**Proteome of SOX2/OCT4 reporter-positive human MDA-MB-231 LM2 breast cancer cells [1-567 of 7372]**

In the lung-metastatic MDA-MB-231 LM2 triple-negative breast cancer line, a SOX2/OCT4-responsive GFP reporter marks a subpopulation of cells that are more invasive and metastatic. These cells have been reported to hold more intracellular copper. Reporter-positive cells were sorted, cultured with vehicle, and their whole-cell proteome was measured with isobaric tags.

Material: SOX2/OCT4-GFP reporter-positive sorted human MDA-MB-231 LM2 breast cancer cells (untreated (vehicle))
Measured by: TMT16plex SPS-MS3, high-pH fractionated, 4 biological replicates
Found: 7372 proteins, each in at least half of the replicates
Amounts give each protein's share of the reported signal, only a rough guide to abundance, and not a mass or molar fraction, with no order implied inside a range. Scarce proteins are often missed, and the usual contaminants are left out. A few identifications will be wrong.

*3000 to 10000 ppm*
AHNAK – Neuroblast differentiation-associated protein AHNAK
DYNC1H1 – Cytoplasmic dynein 1 heavy chain 1
ENO1 – Alpha-enolase
HSP90AB1 – Heat shock protein 90kDa alpha (Cytosolic), class B member 1, isoform CRA_a
PKM – Pyruvate kinase
PLEC – Plectin
VIM – Vimentin

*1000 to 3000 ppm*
ACTB – cDNA FLJ55253, highly similar to Actin, cytoplasmic 1
ACTN4 – Actinin alpha 4 isoform 1
ATP1A1 – Sodium/potassium-transporting ATPase subunit alpha-1
CAP1 – Adenylyl cyclase-associated protein
CCT8 – T-complex protein 1 subunit theta
CKAP5 – Cytoskeleton-associated protein 5
CLTC – Clathrin heavy chain
DST – Dystonin
EEF1A1 – CTCL tumor antigen HD-CL-08
EEF2 – Elongation factor 2
EPRS1 – Bifunctional glutamate/proline--tRNA ligase
FASN – Fatty acid synthase
FAT1 – Protocadherin Fat 1
FLNA – Filamin-A
FLNB – Filamin-B
FLNC – Filamin-C
GAPDH – Glyceraldehyde-3-phosphate dehydrogenase
GCN1L1 – Peroxisome proliferator activated receptor interacting complex protein
GOLGA4 – Golgin subfamily A member 4
HIST1H2BK – Histone H2B
HNRNPU – Heterogeneous nuclear ribonucleoprotein U
HSP90AA1 – Epididymis luminal secretory protein 52
HSPA4 – Heat shock 70 kDa protein 4
HSPA5 – Epididymis secretory sperm binding protein Li 89n
HSPD1 – Epididymis secretory sperm binding protein
HUWE1 – HECT, UBA and WWE domain containing 1, isoform CRA_a
IQGAP1 – HCG1991735, isoform CRA_a
KTN1 – Kinectin 1 (Kinesin receptor), isoform CRA_a
LARS1 – Leucine--tRNA ligase, cytoplasmic
LRPPRC – Leucine-rich PPR-motif containing
MACF1 – Microtubule-actin cross-linking factor 1, isoforms 1/2/3/5
MAP1B – Microtubule-associated protein 1B, isoform CRA_b
MAP4 – Microtubule-associated protein
MYH9 – Myosin, heavy polypeptide 9, non-muscle, isoform CRA_a
MYOF – Myoferlin
PFN1 – Profilin-1
PGK1 – Phosphoglycerate kinase
PRKDC – DNA-dependent protein kinase catalytic subunit
RANBP2 – E3 SUMO-protein ligase RanBP2
RRBP1 – p180/ribosome receptor
SMC2 – Structural maintenance of chromosomes protein 2
SNRNP200 – U5 small nuclear ribonucleoprotein 200 kDa helicase
SPTAN1 – Spectrin alpha chain, non-erythrocytic 1
SPTBN1 – Spectrin beta chain
SYNE2 – Nesprin-2
TLN1 – Talin-1
TPR – Nucleoprotein TPR
TUBA1C – Tubulin alpha chain
TUBB4B – Tubulin beta chain
UBR4 – E3 ubiquitin-protein ligase UBR4
VCL – Vinculin
VCP – Transitional endoplasmic reticulum ATPase
XRCC5 – X-ray repair cross-complementing protein 5
XRCC6 – X-ray repair cross-complementing protein 6
YWHAZ – Epididymis luminal protein 4

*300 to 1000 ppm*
A0A384MR27 – Epididymis secretory sperm binding protein
A0A384MTI6 – Epididymis secretory sperm binding protein
A0A384N5Z8 – Epididymis secretory sperm binding protein
A0A384N6C7 – Epididymis secretory sperm binding protein
A0A384P5T6 – Epididymis secretory sperm binding protein
AARS1 – Alanine--tRNA ligase, cytoplasmic
ABCF1 – ATP-binding cassette sub-family F member 1
ABCF2 – ATP-binding cassette, sub-family F (GCN20), member 2
ACACA – Acetyl-CoA carboxylase 1
ACIN1 – Apoptotic chromatin condensation inducer in the nucleus
ACLY – ATP-citrate synthase
ACO2 – Aconitate hydratase, mitochondrial
ACSL4 – Long-chain-fatty-acid--CoA ligase 4
ACTN1 – Actinin, alpha 1, isoform CRA_a
ACTR3 – ARP3 actin-related protein 3 homolog (Yeast), isoform CRA_a
ADNP – Activity-dependent neuroprotector homeobox protein
AGL – Amylo-1, 6-glucosidase, 4-alpha-glucanotransferase (Glycogen debranching enzyme, glycogen storage disease type III), isoform CRA_b
AHCY – Adenosylhomocysteinase
AKAP12 – A-kinase anchor protein 12
AKAP13 – A-kinase anchor protein 13
AKAP9 – A-kinase anchor protein 9
ALDOA – Fructose-bisphosphate aldolase
ANLN – Anillin, actin binding protein (Scraps homolog, Drosophila), isoform CRA_e
ANXA1 – Annexin A1
ANXA2 – Annexin A2
ANXA5 – Annexin A5
ANXA6 – Annexin
AP2A1 – AP-2 complex subunit alpha-1
AP2B1 – AP complex subunit beta
AP3B1 – AP-3 complex subunit beta
AP3D1 – AP-3 complex subunit delta-1
APLP2 – Amyloid beta precursor like protein 2
ARAP1 – Arf-GAP with Rho-GAP domain, ANK repeat and PH domain-containing protein 1
ARCN1 – Coatomer subunit delta
ARF1 – ADP-ribosylation factor 1, isoform CRA_a
ARFGEF2 – Brefeldin A-inhibited guanine nucleotide-exchange protein 2
ARPC2 – Actin-related protein 2/3 complex subunit 2
ASCC3 – Activating signal cointegrator 1 complex subunit 3
ASNS – Asparagine synthetase [glutamine-hydrolyzing]
ATIC – Bifunctional purine biosynthesis protein ATIC
ATP2A2 – ATPase Ca++ transporting cardiac muscle slow twitch 2 isoform 1
ATP2B1 – Plasma membrane calcium-transporting ATPase 1
ATP5B – ATP synthase subunit beta
ATP5F1A – ATP synthase F(1) complex subunit alpha, mitochondrial
B4DJ30 – cDNA FLJ61290, highly similar to Neutral alpha-glucosidase AB
BLOC1S5-TXNDC5 – TXNDC5 protein
BOD1L1 – Biorientation of chromosomes in cell division protein 1-like 1
BPTF – Nucleosome-remodeling factor subunit BPTF
CAD – Multifunctional protein CAD
CALR – Calreticulin, isoform CRA_b
CALU – CALU protein
CAND1 – Cullin-associated NEDD8-dissociated protein 1
CANX – Calnexin
CAPN2 – cDNA, FLJ96158, highly similar to Homo sapiens calpain 2, (m/II) large subunit (CAPN2), mRNA
CAPZB – cDNA, FLJ93598, highly similar to Homo sapiens capping protein (actin filament) muscle Z-line, beta (CAPZB), mRNA
CARS1 – Cysteine--tRNA ligase, cytoplasmic
CAST – Calpastatin
CAVIN1 – Caveolae-associated protein 1
CCAR1 – Cell division cycle and apoptosis regulator protein 1
CCT2 – Chaperonin containing TCP1, subunit 2 (Beta), isoform CRA_b
CCT3 – T-complex protein 1 subunit gamma
CCT4 – T-complex protein 1 subunit delta
CCT5 – T-complex protein 1 subunit epsilon
CCT6A – cDNA, FLJ94440, highly similar to Homo sapiens chaperonin containing TCP1, subunit 6A (zeta 1)(CCT6A), mRNA
CCT7 – T-complex protein 1 subunit eta
CDC27 – Cell division cycle 27, isoform CRA_c
CDC42BPB – CDC42 binding protein kinase beta (DMPK-like), isoform CRA_a
CDK1 – Cyclin-dependent kinase 1
CENPF – Centromere protein F
CEP170 – Centrosomal protein of 170 kDa
CFL1 – Cofilin 1 (Non-muscle), isoform CRA_b
CHD4 – Chromodomain-helicase-DNA-binding protein 4
CIT – Citron Rho-interacting kinase
CKAP4 – Cytoskeleton-associated protein 4, isoform CRA_c
CLIC1 – Chloride intracellular channel protein
CLIC4 – Chloride intracellular channel protein
CLIP1 – CAP-Gly domain-containing linker protein 1
CNOT1 – CCR4-NOT transcription complex subunit 1
COPA – Coatomer subunit alpha
COPB1 – Coatomer subunit beta
COPB2 – Coatomer subunit beta'
COPG1 – Coatomer subunit gamma-1
CORO1C – Coronin
CSDE1 – Cold shock domain containing E1, RNA-binding, isoform CRA_a
CSE1L – Exportin-2
CTNNA1 – Catenin (Cadherin-associated protein), alpha 1, 102kDa, isoform CRA_b
CTR9 – RNA polymerase-associated protein CTR9 homolog
CTSD – Cathepsin D
CUL2 – Cullin-2
CUL4B – Cullin 4B, isoform CRA_e
CYFIP1 – Cytoplasmic FMR1 interacting protein 1 isoform A
DCTN1 – Dynactin subunit 1
DDB1 – DNA damage-binding protein 1
DDX1 – ATP-dependent RNA helicase DDX1
DDX21 – Nucleolar RNA helicase 2
DDX23 – DEAD (Asp-Glu-Ala-Asp) box polypeptide 23, isoform CRA_b
DDX3X – ATP-dependent RNA helicase DDX3X
DDX46 – Probable ATP-dependent RNA helicase DDX46
DDX5 – Probable ATP-dependent RNA helicase DDX5
DHX15 – ATP-dependent RNA helicase DHX15
DHX29 – ATP-dependent RNA helicase DHX29
DHX30 – ATP-dependent RNA helicase DHX30
DHX9 – ATP-dependent RNA helicase A
DIAPH1 – Protein diaphanous homolog 1
DIDO1 – Death-inducer obliterator 1
DIS3 – Exosome complex exonuclease RRP44
DNAJA1 – DnaJ homolog subfamily A member 1
DNAJC13 – DnaJ homolog subfamily C member 13
DNM1L – Dynamin 1-like, isoform CRA_a
DNM2 – Dynamin-2
DNMBP – Dynamin-binding protein
DNMT1 – DNA (cytosine-5)-methyltransferase 1
DOCK5 – Dedicator of cytokinesis protein 5
DOCK7 – Dedicator of cytokinesis protein 7
DPYSL2 – Dihydropyrimidinase-related protein 2
DSP – Desmoplakin
DSTN – Epididymis luminal protein 32
DYNC1LI1 – Cytoplasmic dynein 1 light intermediate chain 1
EEA1 – Early endosome antigen 1
EEF1B2 – Eukaryotic translation elongation factor 1 beta 2, isoform CRA_a
EEF1D – EEF1D protein
EEF1G – Elongation factor 1-gamma
EFTUD2 – 116 kDa U5 small nuclear ribonucleoprotein component
EGFR – Epidermal growth factor receptor
EHD1 – EH domain-containing protein 1
EIF3A – Eukaryotic translation initiation factor 3 subunit A
EIF3B – Eukaryotic translation initiation factor 3 subunit B
EIF3C – Eukaryotic translation initiation factor 3 subunit C
EIF3E – Eukaryotic translation initiation factor 3 subunit E
EIF3L – Eukaryotic translation initiation factor 3 subunit L
EIF4A1 – cDNA FLJ78244, highly similar to Homo sapiens eukaryotic translation initiation factor 4A, isoform 1 (EIF4A1), mRNA
EIF4G1 – Eukaryotic translation initiation factor 4 gamma 1
EIF4G2 – cDNA FLJ59571, highly similar to Eukaryotic translation initiation factor 4gamma 2
EIF5 – Eukaryotic translation initiation factor 5, isoform CRA_b
EIF5A – Eukaryotic translation initiation factor 5A-1
EIF5B – Eukaryotic translation initiation factor 5B
EPB41L2 – Band 4.1-like protein 2
EPHA2 – Ephrin type-A receptor 2
EPS15L1 – Epidermal growth factor receptor substrate 15-like 1
ERAP1 – Endoplasmic reticulum aminopeptidase 1
ERBIN – Erbin
ERC1 – ELKS/Rab6-interacting/CAST family member 1
ERCC6L – DNA excision repair protein ERCC-6-like
ETF1 – Eukaryotic peptide chain release factor subunit 1
EXOSC10 – Exosome complex component 10
EZR – Ezrin
FAM120A – Constitutive coactivator of PPAR-gamma-like protein 1
FAM129A – Chromosome 1 open reading frame 24, isoform CRA_a
FARSB – Phenylalanine--tRNA ligase beta subunit
FERMT2 – Pleckstrin homology domain containing, family C (With FERM domain) member 1, isoform CRA_b
FKBP4 – Peptidyl-prolyl cis-trans isomerase FKBP4
FLII – Protein flightless-1 homolog
FMNL1 – Formin-like protein 1
FRYL – Protein furry homolog-like
FSCN1 – Fascin
GARS1 – Glycine--tRNA ligase
GART – Trifunctional purine biosynthetic protein adenosine-3
GBF1 – Golgi-specific brefeldin A-resistance guanine nucleotide exchange factor 1
GDI1 – Rab GDP dissociation inhibitor
GDI2 – Rab GDP dissociation inhibitor
GEMIN5 – GEMIN5 protein
GFPT2 – Glutamine-fructose-6-phosphate transaminase 2 isoform 1
GLG1 – Golgi apparatus protein 1
GLOD4 – Glyoxalase domain-containing protein 4
GMPS – GMP synthase [glutamine-hydrolyzing]
GOLGB1 – Golgin subfamily B member 1
GOT1 – Aspartate aminotransferase, cytoplasmic
GPI – Glucose-6-phosphate isomerase
GSPT1 – Eukaryotic peptide chain release factor GTP-binding subunit ERF3A
GSS – Glutathione synthetase
GSTP1 – Epididymis secretory protein Li 22
GTF2I – cDNA FLJ55916, highly similar to General transcription factor II-I
GTPBP4 – GTP-binding protein 4
H3BNC9 – Cytoplasmic polyadenylation element-binding protein 1
HADHA – Trifunctional enzyme subunit alpha, mitochondrial
HCFC1 – Host cell factor 1
HDGF – cDNA, FLJ96580, highly similar to Homo sapiens hepatoma-derived growth factor (high-mobility group protein 1-like) (HDGF), mRNA
HDLBP – High density lipoprotein binding protein (Vigilin), isoform CRA_a
HEATR1 – HEAT repeat containing 1
HECTD1 – E3 ubiquitin-protein ligase HECTD1
HELZ2 – 3'-5' exoribonuclease HELZ2
HERC2 – E3 ubiquitin-protein ligase HERC2
HMGA1 – High mobility group protein HMG-I/HMG-Y
HNRNPA1 – Heterogeneous nuclear ribonucleoprotein A1, isoform CRA_b
HNRNPA2B1 – Heterogeneous nuclear ribonucleoproteins A2/B1
HNRNPAB – Heterogeneous nuclear ribonucleoprotein A/B
HNRNPC – Heterogeneous nuclear ribonucleoproteins C1/C2
HNRNPD – Heterogeneous nuclear ribonucleoprotein D0
HNRNPH1 – Heterogeneous nuclear ribonucleoprotein H
HNRNPH3 – Heterogeneous nuclear ribonucleoprotein H3
HNRNPK – Heterogeneous nuclear ribonucleoprotein K
HNRNPUL1 – Heterogeneous nuclear ribonucleoprotein U-like protein 1
HNRNPUL2 – Heterogeneous nuclear ribonucleoprotein U-like protein 2
HSD17B4 – cDNA, FLJ92803, highly similar to Homo sapiens hydroxysteroid (17-beta) dehydrogenase 4 (HSD17B4), mRNA
HSP90B1 – Epididymis luminal protein 35
HSPA1B – Heat shock 70 kDa protein 1B
HSPA4L – Testis tissue sperm-binding protein Li 64n
HSPA9 – cDNA FLJ51907, highly similar to Stress-70 protein, mitochondrial
HSPH1 – Heat shock 105kDa/110kDa protein 1, isoform CRA_c
HTATSF1 – 17S U2 SnRNP complex component HTATSF1
IARS1 – Isoleucine--tRNA ligase, cytoplasmic
IARS2 – Isoleucine--tRNA ligase, mitochondrial
IDE – Insulin-degrading enzyme
IGF2R – Cation-independent mannose-6-phosphate receptor
ILF2 – Interleukin enhancer-binding factor 2
ILF3 – Interleukin enhancer-binding factor 3
IMPDH – Epididymis secretory sperm binding protein
INF2 – Inverted formin-2
IPO5 – RAN binding protein 5, isoform CRA_d
IPO7 – Importin-7
IQGAP3 – IQ motif containing GTPase activating protein 3
ITGA2 – Integrin alpha-2
ITGA3 – Testicular tissue protein Li 96
ITGA6 – Integrin alpha-6
ITGB1 – Integrin beta-1
ITGB4 – Integrin beta
ITPR3 – Inositol 1,4,5-trisphosphate-gated calcium channel ITPR3
JAK1 – Tyrosine-protein kinase JAK1
KARS1 – Lysine--tRNA ligase
KDM3B – Lysine-specific demethylase 3B
KHSRP – Far upstream element-binding protein 2
KIAA0368 – Proteasome adapter and scaffold protein ECM29
KIF14 – Kinesin-like protein KIF14
KIF1BP – KIF1-binding protein
KIF20B – M-phase phosphoprotein 1, isoform CRA_a
KIF4A – Chromosome-associated kinesin KIF4A
KIF5B – Kinesin-1 heavy chain
KLC1 – Kinesin light chain 1
KNTC1 – Kinetochore-associated protein 1
KPNB1 – Importin subunit beta-1
KRT18 – Keratin, type I cytoskeletal 18
KRT8 – Keratin, type II cytoskeletal 8
LAP3 – Cytosol aminopeptidase
LASP1 – LIM and SH3 domain protein 1
LDHA – L-lactate dehydrogenase A chain
LDHB – L-lactate dehydrogenase B chain
LMNB1 – Lamin-B1
LMNB2 – Lamin-B2
LMO7
LONP1 – Lon protease homolog, mitochondrial
LRBA – Lipopolysaccharide-responsive and beige-like anchor protein
LRP1 – Prolow-density lipoprotein receptor-related protein 1
LTA4H – Leukotriene A(4) hydrolase
MARS1 – Methionine--tRNA ligase, cytoplasmic
MATR3 – Matrin-3
MCM2 – DNA replication licensing factor MCM2
MCM3 – DNA helicase
MCM5 – DNA helicase
MDH2 – Malate dehydrogenase
MDN1 – Midasin
MIA3 – Transport and Golgi organization protein 1 homolog
MKI67 – Proliferation marker protein Ki-67
MLLT4 – Afadin
MSH2 – DNA mismatch repair protein Msh2
MSH6 – DNA mismatch repair protein Msh6
MSN – Moesin
MTHFD1 – C-1-tetrahydrofolate synthase, cytoplasmic
MTOR – Serine/threonine-protein kinase mTOR
MTR – Methionine synthase
MTREX – Exosome RNA helicase MTR4
MVP – Major vault protein isoform A
MYBBP1A – Myb-binding protein 1A
MYCBP2 – E3 ubiquitin-protein ligase MYCBP2
MYH10 – Myosin-10
MYO18A – Unconventional myosin-XVIIIa
MYO1B – Unconventional myosin-Ib
MYO6 – Unconventional myosin-VI
MYO9B – Unconventional myosin-IXb
NAA15 – N-alpha-acetyltransferase 15, NatA auxiliary subunit
NAMPT – Nicotinamide phosphoribosyltransferase
NAP1L4 – cDNA, FLJ79447, highly similar to Nucleosome assembly protein 1-like 4
NARS1 – Asparagine--tRNA ligase, cytoplasmic
NASP – Nuclear autoantigenic sperm protein
NCAPD2 – Condensin complex subunit 1
NCAPG – Condensin complex subunit 3
NCBP1 – Nuclear cap-binding protein subunit 1
NCKAP1 – Nck-associated protein 1
NCL – Nucleolin, isoform CRA_b
NIBAN2 – Protein Niban 2
NIPBL – Nipped-B-like protein
NME1-NME2 – Nucleoside diphosphate kinase
NNT – NAD(P) transhydrogenase, mitochondrial
NOMO3 – Nodal modulator 3
NONO – cDNA FLJ76817, highly similar to Homo sapiens non-POU domain containing, octamer-binding (NONO), mRNA
NPEPPS – Aminopeptidase
NPM1 – Nucleophosmin
NRDC – Nardilysin
NRP1 – Neuropilin
NSUN2 – RNA cytosine C(5)-methyltransferase NSUN2
NT5E – 5'-nucleotidase, ecto (CD73), isoform CRA_a
NUDC – Nuclear migration protein nudC
NUDCD1 – NudC domain-containing protein 1
NUMA1 – Nuclear mitotic apparatus protein 1
NUP107 – Nuclear pore complex protein Nup107
NUP153 – Nuclear pore complex protein Nup153
NUP155 – Nucleoporin 155kDa, isoform CRA_a
NUP188 – Nucleoporin NUP188
NUP205 – Nuclear pore complex protein Nup205
NUP214 – Nuclear pore complex protein Nup214
NUP93 – Nuclear pore complex protein Nup93
NUP98 – Nuclear pore complex protein Nup98-Nup96
OGDH – 2-oxoglutarate dehydrogenase complex component E1
OGT – UDP-N-acetylglucosamine--peptide N-acetylglucosaminyltransferase 110 kDa subunit
OLA1 – Obg-like ATPase 1
OPA1 – Mitochondrial dynamin-like 120 kDa protein
OSBP – Oxysterol-binding protein 1
P4HB – Protein disulfide-isomerase
PA2G4 – Proliferation-associated 2G4, 38kDa, isoform CRA_a
PABPC1 – Polyadenylate-binding protein
PAICS – Phosphoribosylaminoimidazole carboxylase, phosphoribosylaminoimidazole succinocarboxamide synthetase, isoform CRA_c
PAK2 – Serine/threonine-protein kinase PAK 2
PARP1
PARP4 – Protein mono-ADP-ribosyltransferase PARP4
PCBP1 – Poly(rC)-binding protein 1
PCM1 – Pericentriolar material 1, isoform CRA_a
PCNA – Proliferating cell nuclear antigen
PDCD11 – Protein RRP5 homolog
PDCD6IP – Dopamine receptor interacting protein 4
PDIA3 – Protein disulfide-isomerase
PDIA4 – Protein disulfide-isomerase A4
PDS5A – Sister chromatid cohesion protein PDS5 homolog A
PEBP1 – Epididymis secretory protein Li 34
PFKP – ATP-dependent 6-phosphofructokinase, platelet type
PGAM1 – Phosphoglycerate mutase
PGD – 6-phosphogluconate dehydrogenase, decarboxylating
PGM1 – cDNA FLJ51818, highly similar to Phosphoglucomutase-1
PHF3 – PHD finger protein 3
PLAA – Phospholipase A-2-activating protein
PLEKHA5 – Pleckstrin homology domain-containing family A member 5
PLIN3 – Perilipin-3
PLOD1
PLS3 – Plastin-3
PLXNB2 – Plexin-B2
POLR2A – DNA-directed RNA polymerase II subunit RPB1
PPA1 – Epididymis secretory sperm binding protein Li 66p
PPIA – Peptidyl-prolyl cis-trans isomerase A
PPM1G – cDNA, FLJ92810, highly similar to Homo sapiens protein phosphatase 1G (formerly 2C), magnesium-dependent, gamma isoform (PPM1G), mRNA
PPP1R12A – Protein phosphatase 1 regulatory subunit 12A
PPP6R3 – Serine/threonine-protein phosphatase 6 regulatory subunit 3
PRDX1 – Peroxiredoxin-1
PRDX6 – Peroxiredoxin-6
PREP – Prolyl endopeptidase
PRPF8 – Pre-mRNA-processing-splicing factor 8
PRRC2A
PRRC2C – Protein PRRC2C
PSAP – Prosaposin
PSIP1 – PC4 and SFRS1-interacting protein
PSMA1 – Proteasome subunit alpha type-1
PSMC2 – 26S proteasome regulatory subunit 7
PSMC3 – 26S proteasome regulatory subunit 6A
PSMC5 – Testicular tissue protein Li 149
PSMD1 – 26S proteasome non-ATPase regulatory subunit 1
PSMD11 – 26S proteasome non-ATPase regulatory subunit 11
PSMD2 – 26S proteasome non-ATPase regulatory subunit 2
PSMD3 – 26S proteasome non-ATPase regulatory subunit 3
PTBP1 – Polypyrimidine tract-binding protein 1
PTPN1 – Tyrosine-protein phosphatase non-receptor type
PTPN11 – Tyrosine-protein phosphatase non-receptor type 11
PTPN23 – Tyrosine-protein phosphatase non-receptor type 23
PUF60 – Poly(U)-binding-splicing factor PUF60
PUM3 – Pumilio homolog 3
PXN – Paxillin
PYGB – Alpha-1,4 glucan phosphorylase
PYGL – Glycogen phosphorylase, liver form
RAB3GAP1 – RAB3 GTPase activating protein subunit 1
RAB3GAP2 – Rab3 GTPase-activating protein non-catalytic subunit
RABGAP1 – Rab GTPase-activating protein 1
RACK1 – Small ribosomal subunit protein RACK1
RAI14 – Ankycorbin
RANGAP1 – Ran GTPase activating protein 1, isoform CRA_d
RARS1 – Arginine--tRNA ligase, cytoplasmic
RB1 – Retinoblastoma 1 (Including osteosarcoma), isoform CRA_a
RBM14 – RNA binding motif protein 14 isoform 1
RBM39 – Uncharacterized protein DKFZp781C0423
RIF1 – Telomere-associated protein RIF1
RIGI – Antiviral innate immune response receptor RIG-I
RNF213 – E3 ubiquitin-protein ligase RNF213
RNPEP – Aminopeptidase B
ROCK1 – Rho-associated protein kinase
ROCK2 – Rho-associated protein kinase
RPA1 – Replication protein A 70 kDa DNA-binding subunit
RPL11 – Large ribosomal subunit protein uL5
RPL23 – Large ribosomal subunit protein uL14
RPL23A – Large ribosomal subunit protein uL23
RPL3 – Large ribosomal subunit protein uL3
RPL4 – Large ribosomal subunit protein uL4
RPL5 – 60S ribosomal protein L5
RPL7 – Large ribosomal subunit protein uL30
RPL7A – Large ribosomal subunit protein eL8
RPLP0 – Large ribosomal subunit protein uL10
RPN1 – Dolichyl-diphosphooligosaccharide--protein glycosyltransferase subunit 1
RPS2 – Ribosomal protein S2
RPS27A – Epididymis luminal protein 112
RPS3 – Small ribosomal subunit protein uS3
RPS3A – Small ribosomal subunit protein eS1
RPS4X – 40S ribosomal protein S4
RRM1 – Ribonucleoside-diphosphate reductase large subunit
RTCB – RNA-splicing ligase RtcB homolog
SACS – Sacsin
SAFB2 – Scaffold attachment factor B2
SAR1A – Small COPII coat GTPase SAR1A
SBDS – Shwachman-Bodian-Diamond syndrome isoform 1
SEC24C – Protein transport protein Sec24C
SEC31A – Protein transport protein Sec31A
SEPTIN7 – Septin-7
SF3A1 – Splicing factor 3a, subunit 1, 120kDa, isoform CRA_a
SF3B1 – Splicing factor 3B subunit 1
SF3B2 – Splicing factor 3B subunit 2
SF3B3 – Splicing factor 3B subunit 3
SHMT2 – Serine hydroxymethyltransferase, mitochondrial
SLC25A24 – Mitochondrial adenyl nucleotide antiporter SLC25A24
SLK – STE20-like serine/threonine-protein kinase
SMARCA5 – SWI/SNF-related matrix-associated actin-dependent regulator of chromatin subfamily A member 5
SMARCC2 – SWI/SNF complex subunit SMARCC2
SMC1L1 – Epididymis secretory sperm binding protein
SMC3 – Structural maintenance of chromosomes protein
SMC4 – Structural maintenance of chromosomes protein 4
SMCHD1 – Structural maintenance of chromosomes flexible hinge domain-containing protein 1
SND1 – Staphylococcal nuclease domain-containing protein 1
SON – Protein SON
SPAG9 – C-Jun-amino-terminal kinase-interacting protein 4
SQSTM1 – Sequestosome-1
SRP54 – Signal recognition particle subunit SRP54
SRP68 – Signal recognition particle subunit SRP68
SRP72 – Signal recognition particle subunit SRP72
SRRM2 – Testicular secretory protein Li 53
SRRT – Serrate RNA effector molecule homolog
SSB – Autoantigen La
SSRP1 – FACT complex subunit SSRP1
ST13 – Hsc70-interacting protein
STAG2 – Uncharacterized protein DKFZp686C21148
STAT1 – Signal transducer and activator of transcription 1-alpha/beta
STAT3 – Signal transducer and activator of transcription 3
STAU1 – Double-stranded RNA-binding protein Staufen homolog 1
STIP1 – cDNA FLJ76863, highly similar to Homo sapiens stress-induced-phosphoprotein 1 (Hsp70/Hsp90-organizing protein) (STIP1), mRNA
SUGP2 – Splicing factor, arginine/serine-rich 14, isoform CRA_a
SUPT16H – FACT complex subunit SPT16
SUPT6H – Transcription elongation factor SPT6
SVIL – Supervillin
SWAP70 – Switch-associated protein 70
SYMPK – Symplekin
SYNCRIP – Heterogeneous nuclear ribonucleoprotein Q
TAGLN2 – Transgelin-2
TALDO1 – Transaldolase
TCOF1 – Treacle protein
TCP1 – T-complex protein 1 subunit alpha
TFRC – cDNA FLJ75881, highly similar to Homo sapiens transferrin receptor (p90, CD71) (TFRC), mRNA
TGM2 – Protein-glutamine gamma-glutamyltransferase 2
THOC2 – THO complex subunit 2
THRAP3 – Thyroid hormone receptor-associated protein 3
TJP2 – Tight junction protein 2 (Zona occludens 2), isoform CRA_a
TMF1 – TATA element modulatory factor
TNKS1BP1 – 182 kDa tankyrase-1-binding protein
TNPO1 – Transportin-1
TOMM70 – Mitochondrial import receptor subunit TOM70
TOP1 – DNA topoisomerase 1
TOP2A – DNA topoisomerase 2-alpha
TOP2B – DNA topoisomerase 2-beta
TP53BP1 – TP53-binding protein 1
TPI1 – Triosephosphate isomerase
TPP2 – Tripeptidyl-peptidase 2
TRIM25 – E3 ubiquitin/ISG15 ligase TRIM25
TRIM28 – Transcription intermediary factor 1-beta
TRIM33 – Tripartite motif-containing 33, isoform CRA_a
TRIO – Triple functional domain protein
TRIP11 – Thyroid receptor-interacting protein 11
TRRAP – Transformation/transcription domain-associated protein
TUBA1A – Tubulin alpha-1A chain
TUBB – Tubulin beta chain
TXN – Thioredoxin
TXNRD1 – cDNA FLJ56075, highly similar to Thioredoxin reductase 1, cytoplasmic
U2SURP – U2 snRNP-associated SURP motif-containing protein
UACA – Uveal autoantigen with coiled-coil domains and ankyrin repeats
UAP1 – UDP-N-acetylhexosamine pyrophosphorylase
UBA1 – Ubiquitin-like modifier-activating enzyme 1
UBA6 – Ubiquitin-activating enzyme E1-like 2, isoform CRA_a
UBAP2L – Ubiquitin-associated protein 2-like
UBE2O – (E3-independent) E2 ubiquitin-conjugating enzyme
UBR5 – E3 ubiquitin-protein ligase UBR5
UGGT1 – UDP-glucose:glycoprotein glucosyltransferase 1
UNC45A – Protein unc-45 homolog A
UPF1 – UPF1 regulator of nonsense transcripts homolog (Yeast), isoform CRA_a
USP15 – Ubiquitin carboxyl-terminal hydrolase 15
USP24 – Ubiquitin carboxyl-terminal hydrolase 24
USP5 – Ubiquitin carboxyl-terminal hydrolase 5
USP7 – Ubiquitin carboxyl-terminal hydrolase 7
USP9X – Ubiquitin carboxyl-terminal hydrolase 9X
UTP20 – Small subunit processome component 20 homolog
UTRN – Utrophin
VARS – Valine--tRNA ligase
VDAC1 – Non-selective voltage-gated ion channel VDAC1
VDAC2 – Voltage-dependent anion channel 2, isoform CRA_a
WDHD1 – WD repeat and HMG-box DNA-binding protein 1
WDR1 – WD repeat domain 1, isoform CRA_a
XPO1 – Exportin-1
XPO5 – cDNA FLJ78655, highly similar to Homo sapiens exportin 5 (XPO5), mRNA
XPO7 – Exportin-7
XPOT – cDNA FLJ75831, highly similar to Homo sapiens exportin, tRNA (nuclear export receptor for tRNAs) (XPOT), mRNA
XRN2 – 5'-3' exoribonuclease
YARS1 – Tyrosine--tRNA ligase, cytoplasmic
YLPM1 – YLP motif-containing protein 1
YWHAE – Epididymis luminal protein 2
YWHAQ – 14-3-3 protein theta
ZFR – Zinc finger RNA binding protein
ZNF638 – Zinc finger protein 638

AHNAK, alpha-enolase, plectin and vimentin are among the most abundant proteins, alongside glycolytic enzymes, chaperones such as HSP90 and cytoskeletal crosslinkers. The reporter targets SOX2 and OCT4 are low-abundance transcription factors and do not appear near the top.